HSP90A2 (HATPase_c domain-containing protein) in Glycine max [I1MPI1]

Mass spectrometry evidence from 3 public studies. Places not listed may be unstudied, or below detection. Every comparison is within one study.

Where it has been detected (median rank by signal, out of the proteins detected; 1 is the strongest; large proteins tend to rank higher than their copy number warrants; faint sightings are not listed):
* seed	no. 410 of 3500 (1 study)
* alternative protein food	no. 790 of 4300 (1 study)
* root	no. 3700 of 5500 (1 study)